Title: Cry2 (Cryptochrome-2) in Mus musculus [Q9R194]

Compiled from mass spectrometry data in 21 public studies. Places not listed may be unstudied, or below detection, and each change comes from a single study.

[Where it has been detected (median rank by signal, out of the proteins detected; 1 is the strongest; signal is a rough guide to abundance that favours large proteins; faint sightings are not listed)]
intestinal epithelial cells | #550 of 7300 (1 study)
primary neurons | #3600 of 9200 (1 study)
olfactory bulb | #2500 of 3600 (1 study)
retina | #3600 of 7300 (1 study)
brain | #4400 of 8100 (4 studies, 2000 to 7300)
lung | #4600 of 8000 (2 studies, 2500 to 6800)
CD8+ T cells | #4700 of 7900 (1 study)
cerebellum | #4500 of 6900 (1 study)
spermatogonia | #4800 of 7300 (1 study)
spermatocytes | #4800 of 7000 (1 study)
hippocampus | #4900 of 7200 (2 studies, 4600 to 5200)
hippocampal neurons | #5200 of 8000 (1 study)
striatum | #5900 of 8800 (1 study)
liver | #6800 of 11000 (1 study)

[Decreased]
wild-type Citrobacter rodentium infection vs uninfected [intestinal epithelial cells isolated from the colon of mice]: 1.3-fold (n=2)

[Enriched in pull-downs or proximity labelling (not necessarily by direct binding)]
BMAL1 pull-down vs control IgG [anti-BMAL1, anti-CLOCK and control IgG chromatin pull-downs from crosslinked nuclear extracts of kidney of adult C57BL/6N mice]: quantified only in Kidney BMAL1 (n=4)
anti-PER2 immunoprecipitation vs IgG control, wild-type extract [immunoprecipitates from liver nuclear extracts of mice]: quantified only in PER2 IP wild-type (n=2)
anti-PER2 immunoprecipitation from wild-type vs Per1/2 knockout extract [immunoprecipitates from liver nuclear extracts of mice]: quantified only in PER2 IP wild-type (n=2)
anti-CRY1 immunoprecipitation from wild-type vs Cry1/2 knockout extract, ZT0 [immunoprecipitates from liver nuclear extracts of mice]: quantified only in CRY1 IP WT ZT0 (n=2)
BMAL1 pull-down vs control IgG [anti-BMAL1, anti-CLOCK and control IgG chromatin pull-downs from crosslinked nuclear extracts of liver of adult C57BL/6N mice]: quantified only in Liver BMAL1 (n=4)
CLOCK pull-down vs control IgG [anti-BMAL1, anti-CLOCK and control IgG chromatin pull-downs from crosslinked nuclear extracts of liver of adult C57BL/6N mice]: quantified only in Liver CLOCK (n=4)
BMAL1 pull-down vs control IgG [anti-BMAL1, anti-CLOCK and control IgG chromatin pull-downs from crosslinked nuclear extracts of lung of adult C57BL/6N mice]: quantified only in Lung BMAL1 (n=4)
CLOCK pull-down vs control IgG [anti-BMAL1, anti-CLOCK and control IgG chromatin pull-downs from crosslinked nuclear extracts of lung of adult C57BL/6N mice]: quantified only in Lung CLOCK (n=4)

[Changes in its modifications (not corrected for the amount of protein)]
S557 phosphorylation (Q9R194): ruxolitinib and EPO vs EPO alone, wild-type JAK2 [mouse Ba/F3 pro-B cells expressing JAK2]: 1.6-fold lower (n=4)